== Caenorhabditis elegans Vacuolar protein sorting-associated protein VTA1 homolog (CELE_T23G11.7) ==

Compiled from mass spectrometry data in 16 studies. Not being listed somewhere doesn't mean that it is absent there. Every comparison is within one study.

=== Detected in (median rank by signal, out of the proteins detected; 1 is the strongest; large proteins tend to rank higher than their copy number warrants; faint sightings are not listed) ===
- whole animal | rank 1700 of 5200 (2 studies, 1500 to 1800)
- whole organism | rank 1500 of 3800 (5 studies, 1200 to 2300)
- dauer larva | rank 1400 of 3100 (1 study)
- adult worm | rank 1300 of 1900 (1 study)
- whole body | rank 2300 of 4900 (4 studies, 1200 to 3000)
- young adult | rank 2500 of 5200 (2 studies, 1600 to 3300)
- larva | rank 2100 of 3300 (1 study)

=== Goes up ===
- adult day 10 vs adult day 1 [single whole adult Caenorhabditis elegans worms]: 2.1x (n=10)
- adult day 5 vs adult day 1 [single whole adult Caenorhabditis elegans worms]: 2.1x (n=11)
- day 15 vs day 1 of adulthood, wild type [whole adult C. elegans worms]: 2.2x (n=4)

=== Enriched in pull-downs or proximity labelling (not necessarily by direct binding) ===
- Hsp16.2 pull-down vs pre-immune serum control, at 20 °C [antiserum co-immunoprecipitations from lysate of mixed-stage Caenorhabditis elegans worms]: 49x (n=3)
- Hsp16.2 pull-down vs pre-immune serum control, at 37 °C [antiserum co-immunoprecipitations from lysate of mixed-stage Caenorhabditis elegans worms]: 4.8x (n=3)